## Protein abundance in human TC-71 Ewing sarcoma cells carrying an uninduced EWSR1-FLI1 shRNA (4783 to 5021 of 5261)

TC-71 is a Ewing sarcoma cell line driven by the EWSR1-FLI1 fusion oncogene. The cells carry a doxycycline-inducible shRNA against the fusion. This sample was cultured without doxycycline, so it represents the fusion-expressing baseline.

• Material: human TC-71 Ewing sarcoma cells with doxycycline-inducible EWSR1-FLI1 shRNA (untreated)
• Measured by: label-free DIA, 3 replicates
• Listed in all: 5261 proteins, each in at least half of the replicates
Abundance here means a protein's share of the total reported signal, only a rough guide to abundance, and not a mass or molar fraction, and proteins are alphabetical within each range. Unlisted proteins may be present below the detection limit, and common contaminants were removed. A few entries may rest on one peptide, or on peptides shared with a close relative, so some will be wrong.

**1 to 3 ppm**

| gene | accession | protein |
| --- | --- | --- |
| ABHD11 | Q8NFV4 | sn-1-specific diacylglycerol lipase ABHD11 |
| ABHD5 | Q8WTS1 | 1-acylglycerol-3-phosphate O-acyltransferase ABHD5 |
| ABL1 | P00519 | Tyrosine-protein kinase ABL1 |
| ABL2 | P42684 | Tyrosine-protein kinase ABL2 |
| ABR | Q12979 | Active breakpoint cluster region-related protein |
| ACOT8 | O14734 | Acyl-coenzyme A thioesterase 8 |
| ACSF3 | Q4G176 | Malonate--CoA ligase ACSF3, mitochondrial |
| ACTG1 | P63261 | Actin, cytoplasmic 2 |
| ACYP1 | P07311 | Acylphosphatase-1 |
| AGPAT3 | Q9NRZ7 | 1-acyl-sn-glycerol-3-phosphate acyltransferase gamma |
| AKT2 | P31751 | RAC-beta serine/threonine-protein kinase |
| ALAD | P13716 | Delta-aminolevulinic acid dehydratase |
| ALDH6A1 | Q02252 | Methylmalonate-semialdehyde/malonate-semialdehyde dehydrogenase [acylating], mitochondrial |
| AP3S2 | P59780 | AP-3 complex subunit sigma-2 |
| ARHGEF6 | Q15052 | Rho guanine nucleotide exchange factor 6 |
| ATP5IF1 | Q9UII2 | ATPase inhibitor, mitochondrial |
| B3GALT6 | Q96L58 | Beta-1,3-galactosyltransferase 6 |
| BCKDK | O14874 | Branched-chain alpha-ketoacid dehydrogenase kinase |
| BET1L | Q9NYM9 | BET1-like protein |
| C11orf68 | Q9H3H3 | UPF0696 protein C11orf68 |
| C1orf198 | Q9H425 | Uncharacterized protein C1orf198 |
| C5orf24 | Q7Z6I8 | UPF0461 protein C5orf24 |
| CA14 | Q9ULX7 | Carbonic anhydrase 14 |
| CAMK1D | Q8IU85 | Calcium/calmodulin-dependent protein kinase type 1D |
| CAMK4 | Q16566 | Calcium/calmodulin-dependent protein kinase type IV |
| CARNMT1 | Q8N4J0 | Carnosine N-methyltransferase |
| CASP10 | Q92851 | Caspase-10 |
| CASP9 | P55211 | Caspase-9 |
| CC2D1A | Q6P1N0 | Coiled-coil and C2 domain-containing protein 1A |
| CCN1 | O00622 | CCN family member 1 |
| CD58 | P19256 | Lymphocyte function-associated antigen 3 |
| CDK16 | Q00536 | Cyclin-dependent kinase 16 |
| CDK3 | Q00526 | Cyclin-dependent kinase 3 |
| CDKN2AIPNL | Q96HQ2 | CDKN2AIP N-terminal-like protein |
| CENPB | P07199 | Major centromere autoantigen B |
| CENPH | Q9H3R5 | Centromere protein H |
| CETN2 | P41208 | Centrin-2 |
| CGREF1 | Q99674 | Cell growth regulator with EF hand domain protein 1 |
| CHCHD2 | Q9Y6H1 | Coiled-coil-helix-coiled-coil-helix domain-containing protein 2 |
| CHL1 | O00533 | Neural cell adhesion molecule L1-like protein |
| CHTF18 | Q8WVB6 | Chromosome transmission fidelity protein 18 homolog |
| CHUK | O15111 | Inhibitor of nuclear factor kappa-B kinase subunit alpha |
| CIZ1 | Q9ULV3 | Cip1-interacting zinc finger protein |
| CLMN | Q96JQ2 | Calmin |
| COMMD10 | Q9Y6G5 | COMM domain-containing protein 10 |
| COMMD7 | Q86VX2 | COMM domain-containing protein 7 |
| COX15 | Q7KZN9 | Heme A synthase COX15 |
| CRTC3 | Q6UUV7 | CREB-regulated transcription coactivator 3 |
| CXorf38 | Q8TB03 | Uncharacterized protein CXorf38 |
| CXXC1 | Q9P0U4 | CXXC-type zinc finger protein 1 |
| DBI | P07108 | Acyl-CoA-binding protein |
| DCAKD | Q8WVC6 | Dephospho-CoA kinase domain-containing protein |
| DNAJC1 | Q96KC8 | DnaJ homolog subfamily C member 1 |
| DNAJC16 | Q9Y2G8 | DnaJ homolog subfamily C member 16 |
| DNASE1L1 | P49184 | Deoxyribonuclease-1-like 1 |
| DTL | Q9NZJ0 | Denticleless protein homolog |
| DUS1L | Q6P1R4 | tRNA-dihydrouridine(16/17) synthase [NAD(P)(+)]-like |
| EBAG9 | O00559 | Receptor-binding cancer antigen expressed on SiSo cells |
| ELF2 | Q15723 | ETS-related transcription factor Elf-2 |
| EMP3 | P54852 | Epithelial membrane protein 3 |
| EP300 | Q09472 | Histone acetyltransferase p300 |
| EPHB4 | P54760 | Ephrin type-B receptor 4 |
| ETNK1 | Q9HBU6 | Ethanolamine kinase 1 |
| EXOG | Q9Y2C4 | Nuclease EXOG, mitochondrial |
| FAM8A1 | Q9UBU6 | Protein FAM8A1 |
| FBRSL1 | Q9HCM7 | Fibrosin-1-like protein |
| FHL3 | Q13643 | Four and a half LIM domains protein 3 |
| FIBP | O43427 | Acidic fibroblast growth factor intracellular-binding protein |
| FLRT2 | O43155 | Leucine-rich repeat transmembrane protein FLRT2 |
| FLVCR1 | Q9Y5Y0 | Choline/ethanolamine transporter FLVCR1 |
| FOXP1 | Q9H334 | Forkhead box protein P1 |
| GABARAP | O95166 | Gamma-aminobutyric acid receptor-associated protein |
| GALNT3 | Q14435 | Polypeptide N-acetylgalactosaminyltransferase 3 |
| GARIN4 | Q8IYT1 | Golgi-associated RAB2 interactor protein 4 |
| GATM | P50440 | Glycine amidinotransferase, mitochondrial |
| GDPD1 | Q8N9F7 | Lysophospholipase D GDPD1 |
| GGT7 | Q9UJ14 | Glutathione hydrolase 7 |
| GINS3 | Q9BRX5 | DNA replication complex GINS protein PSF3 |
| GLCCI1 | Q86VQ1 | Glucocorticoid-induced transcript 1 protein |
| GNAS | Q5JWF2 | Guanine nucleotide-binding protein G(s) subunit alpha isoforms XLas |
| GOLGA7 | Q7Z5G4 | Golgin subfamily A member 7 |
| GOSR1 | O95249 | Golgi SNAP receptor complex member 1 |
| GRK5 | P34947 | G protein-coupled receptor kinase 5 |
| GTF2H4 | Q92759 | General transcription factor IIH subunit 4 |
| HACD2 | Q6Y1H2 | Very-long-chain (3R)-3-hydroxyacyl-CoA dehydratase 2 |
| HAGH | Q16775 | Hydroxyacylglutathione hydrolase, mitochondrial |
| HIRA | P54198 | Protein HIRA |
| ICMT | O60725 | Protein-S-isoprenylcysteine O-methyltransferase |
| IKBKG | Q9Y6K9 | NF-kappa-B essential modulator |
| IL1RL1 | Q01638 | Interleukin-1 receptor-like 1 |
| IQCA1L | A6NCM1 | IQ and AAA domain-containing protein 1-like |
| ISCA1 | Q9BUE6 | Iron-sulfur cluster assembly 1 homolog, mitochondrial |
| KCT2 | Q8NC54 | Keratinocyte-associated transmembrane protein 2 |
| KHDC4 | Q7Z7F0 | KH homology domain-containing protein 4 |
| KIAA1143 | Q96AT1 | Uncharacterized protein KIAA1143 |
| KIAA1671 | Q9BY89 | Uncharacterized protein KIAA1671 |
| KRAS | P01116 | GTPase KRas |
| LDLRAP1 | Q5SW96 | Low density lipoprotein receptor adapter protein 1 |
| LENG1 | Q96BZ8 | Leukocyte receptor cluster member 1 |
| LEPROTL1 | O95214 | Leptin receptor overlapping transcript-like 1 |
| LIMD1 | Q9UGP4 | LIM domain-containing protein 1 |
| LIMD2 | Q9BT23 | LIM domain-containing protein 2 |
| LIMS1 | P48059 | LIM and senescent cell antigen-like-containing domain protein 1 |
| LLGL2 | Q6P1M3 | LLGL scribble cell polarity complex component 2 |
| LYRM4 | Q9HD34 | LYR motif-containing protein 4 |
| MAD2L1BP | Q15013 | MAD2L1-binding protein |
| MAFG | O15525 | Transcription factor MafG |
| MARS2 | Q96GW9 | Methionine--tRNA ligase, mitochondrial |
| MED16 | Q9Y2X0 | Mediator of RNA polymerase II transcription subunit 16 |
| METTL14 | Q9HCE5 | N(6)-adenosine-methyltransferase non-catalytic subunit METTL14 |
| METTL17 | Q9H7H0 | Ribosome assembly protein METTL17, mitochondrial |
| MFAP4 | P55083 | Microfibril-associated glycoprotein 4 |
| MICOS10 | Q5TGZ0 | MICOS complex subunit MIC10 |
| MIX23 | Q4VC31 | Protein MIX23 |
| MKRN2 | Q9H000 | E3 ubiquitin-protein ligase makorin-2 |
| MLYCD | O95822 | Malonyl-CoA decarboxylase, mitochondrial |
| MTG2 | Q9H4K7 | Mitochondrial ribosome-associated GTPase 2 |
| MTRR | Q9UBK8 | Methionine synthase reductase |
| MTSS2 | Q765P7 | Protein MTSS 2 |
| NAA40 | Q86UY6 | N-alpha-acetyltransferase 40 |
| NAF1 | Q96HR8 | H/ACA ribonucleoprotein complex non-core subunit NAF1 |
| NCKIPSD | Q9NZQ3 | NCK-interacting protein with SH3 domain |
| NCOA4 | Q13772 | Nuclear receptor coactivator 4 |
| NEMP1 | O14524 | Nuclear envelope integral membrane protein 1 |
| NFYB | P25208 | Nuclear transcription factor Y subunit beta |
| NOVA2 | Q9UNW9 | RNA-binding protein Nova-2 |
| NSMAF | Q92636 | Protein FAN |
| NSMCE2 | Q96MF7 | E3 SUMO-protein ligase NSE2 |
| NSRP1 | Q9H0G5 | Nuclear speckle splicing regulatory protein 1 |
| NUDT9 | Q9BW91 | ADP-ribose pyrophosphatase, mitochondrial |
| OBI1 | Q5W0B1 | ORC ubiquitin ligase 1 |
| OCRL | Q01968 | Inositol polyphosphate 5-phosphatase OCRL |
| OSGEPL1 | Q9H4B0 | tRNA N6-adenosine threonylcarbamoyltransferase, mitochondrial |
| P3H3 | Q8IVL6 | Prolyl 3-hydroxylase 3 |
| P4HA2 | O15460 | Prolyl 4-hydroxylase subunit alpha-2 |
| PALS1 | Q8N3R9 | Protein PALS1 |
| PCDH7 | O60245 | Protocadherin-7 |
| PCGF6 | Q9BYE7 | Polycomb group RING finger protein 6 |
| PDK1 | Q15118 | [Pyruvate dehydrogenase (acetyl-transferring)] kinase isozyme 1, mitochondrial |
| PFDN1 | O60925 | Prefoldin subunit 1 |
| PHC3 | Q8NDX5 | Polyhomeotic-like protein 3 |
| PHF20L1 | A8MW92 | PHD finger protein 20-like protein 1 |
| PIK3C2B | O00750 | Phosphatidylinositol 4-phosphate 3-kinase C2 domain-containing subunit beta |
| PIKFYVE | Q9Y2I7 | 1-phosphatidylinositol 3-phosphate 5-kinase |
| PLGRKT | Q9HBL7 | Plasminogen receptor (KT) |
| PLXNA1 | Q9UIW2 | Plexin-A1 |
| PODXL | O00592 | Podocalyxin |
| POLR3E | Q9NVU0 | DNA-directed RNA polymerase III subunit RPC5 |
| POU3F2 | P20265 | POU domain, class 3, transcription factor 2 |
| PPP2CB | P62714 | Serine/threonine-protein phosphatase 2A catalytic subunit beta isoform |
| PPP2R2D | Q66LE6 | Serine/threonine-protein phosphatase 2A 55 kDa regulatory subunit B delta isoform |
| PPP2R5A | Q15172 | Serine/threonine-protein phosphatase 2A 56 kDa regulatory subunit alpha isoform |
| PPP3CB | P16298 | Serine/threonine-protein phosphatase 2B catalytic subunit beta isoform |
| PPT2 | Q9UMR5 | Lysosomal thioesterase PPT2 |
| PRKAB2 | O43741 | 5'-AMP-activated protein kinase subunit beta-2 |
| PRKCH | P24723 | Protein kinase C eta type |
| PROCR | Q9UNN8 | Endothelial protein C receptor |
| PRPF18 | Q99633 | Pre-mRNA-splicing factor 18 |
| PRSS21 | Q9Y6M0 | Testisin |
| PSEN1 | P49768 | Presenilin-1 |
| PSTPIP2 | Q9H939 | Proline-serine-threonine phosphatase-interacting protein 2 |
| PTPN7 | P35236 | Tyrosine-protein phosphatase non-receptor type 7 |
| RAB3IL1 | Q8TBN0 | Guanine nucleotide exchange factor for Rab-3A |
| RAD51 | Q06609 | DNA repair protein RAD51 homolog 1 |
| RAVER2 | Q9HCJ3 | Ribonucleoprotein PTB-binding 2 |
| REL | Q04864 | Proto-oncogene c-Rel |
| REPIN1 | Q9BWE0 | DNA-binding protein REPIN1 |
| RFX5 | P48382 | DNA-binding protein RFX5 |
| RICTOR | Q6R327 | Rapamycin-insensitive companion of mTOR |
| RNASEH1 | O60930 | Ribonuclease H1 |
| RNASEH2C | Q8TDP1 | Ribonuclease H2 subunit C |
| RNF113A | O15541 | E3 ubiquitin-protein ligase RNF113A |
| RNF214 | Q8ND24 | RING finger protein 214 |
| RPE | Q96AT9 | Ribulose-phosphate 3-epimerase |
| RRAGA | Q7L523 | Ras-related GTP-binding protein A |
| RRAGB | Q5VZM2 | Ras-related GTP-binding protein B |
| RRAS2 | P62070 | Ras-related protein R-Ras2 |
| RREB1 | Q92766 | Ras-responsive element-binding protein 1 |
| RRM2B | Q7LG56 | Ribonucleoside-diphosphate reductase subunit M2 B |
| RTL8C | A6ZKI3 | Retrotransposon Gag-like protein 8C |
| SAP30 | O75446 | Histone deacetylase complex subunit SAP30 |
| SCUBE3 | Q8IX30 | Signal peptide, CUB and EGF-like domain-containing protein 3 |
| SELENOH | Q8IZQ5 | Selenoprotein H |
| SETDB1 | Q15047 | Histone-lysine N-methyltransferase SETDB1 |
| SF3B5 | Q9BWJ5 | Splicing factor 3B subunit 5 |
| SFT2D3 | Q587I9 | Vesicle transport protein SFT2C |
| SH3KBP1 | Q96B97 | SH3 domain-containing kinase-binding protein 1 |
| SLBP | Q14493 | Histone RNA hairpin-binding protein |
| SLC1A3 | P43003 | Excitatory amino acid transporter 1 |
| SLC35E1 | Q96K37 | Solute carrier family 35 member E1 |
| SLC44A1 | Q8WWI5 | Choline transporter-like protein 1 |
| SLMAP | Q14BN4 | Sarcolemmal membrane-associated protein |
| SMAD1 | Q15797 | Mothers against decapentaplegic homolog 1 |
| SMIM12 | Q96EX1 | Small integral membrane protein 12 |
| SP3 | Q02447 | Transcription factor Sp3 |
| SPRYD7 | Q5W111 | SPRY domain-containing protein 7 |
| SRGAP2 | O75044 | SLIT-ROBO Rho GTPase-activating protein 2 |
| STXBP4 | Q6ZWJ1 | Syntaxin-binding protein 4 |
| SUMF1 | Q8NBK3 | Formylglycine-generating enzyme |
| TAF7 | Q15545 | Transcription initiation factor TFIID subunit 7 |
| TANC2 | Q9HCD6 | Protein TANC2 |
| TAOK2 | Q9UL54 | Serine/threonine-protein kinase TAO2 |
| TARBP1 | Q13395 | tRNA (guanosine(18)-2'-O)-methyltransferase TARBP1 |
| TCP11L1 | Q9NUJ3 | T-complex protein 11-like protein 1 |
| TEX30 | Q5JUR7 | Testis-expressed protein 30 |
| THAP11 | Q96EK4 | THAP domain-containing protein 11 |
| THSD4 | Q6ZMP0 | Thrombospondin type-1 domain-containing protein 4 |
| TIMM17A | Q99595 | Mitochondrial import inner membrane translocase subunit Tim17-A |
| TIPIN | Q9BVW5 | TIMELESS-interacting protein |
| TLK1 | Q9UKI8 | Serine/threonine-protein kinase tousled-like 1 |
| TMED8 | Q6PL24 | Protein TMED8 |
| TNFAIP8 | O95379 | Tumor necrosis factor alpha-induced protein 8 |
| TRAF2 | Q12933 | TNF receptor-associated factor 2 |
| TRAPPC2L | Q9UL33 | Trafficking protein particle complex subunit 2-like protein |
| TRPM4 | Q8TD43 | Transient receptor potential cation channel subfamily M member 4 |
| TTC33 | Q6PID6 | Tetratricopeptide repeat protein 33 |
| TTI2 | Q6NXR4 | TELO2-interacting protein 2 |
| TTYH3 | Q9C0H2 | Protein tweety homolog 3 |
| UBE2E3 | Q969T4 | Ubiquitin-conjugating enzyme E2 E3 |
| UBE3B | Q7Z3V4 | Ubiquitin-protein ligase E3B |
| UHRF2 | Q96PU4 | E3 ubiquitin-protein ligase UHRF2 |
| UQCR11 | O14957 | Cytochrome b-c1 complex subunit 10 |
| UXS1 | Q8NBZ7 | UDP-glucuronic acid decarboxylase 1 |
| VEZF1 | Q14119 | Vascular endothelial zinc finger 1 |
| VMA12 | Q8N511 | Vacuolar ATPase assembly protein VMA12 |
| VPS26C | O14972 | Vacuolar protein sorting-associated protein 26C |
| WASHC3 | Q9Y3C0 | WASH complex subunit 3 |
| WDR81 | Q562E7 | WD repeat-containing protein 81 |
| WIPI2 | Q9Y4P8 | WD repeat domain phosphoinositide-interacting protein 2 |
| WRN | Q14191 | Bifunctional 3'-5' exonuclease/ATP-dependent helicase WRN |
| XXYLT1 | Q8NBI6 | Xyloside xylosyltransferase 1 |
| YIPF6 | Q96EC8 | Protein YIPF6 |
| ZDHHC18 | Q9NUE0 | Palmitoyltransferase ZDHHC18 |
| ZIC2 | O95409 | Zinc finger protein ZIC 2 |
| ZNF197 | O14709 | Zinc finger protein 197 |
| ZNF592 | Q92610 | Zinc finger protein 592 |
| ZNF687 | Q8N1G0 | Zinc finger protein 687 |
| ZNF710 | Q8N1W2 | Zinc finger protein 710 |
| ZSCAN20 | P17040 | Zinc finger and SCAN domain-containing protein 20 |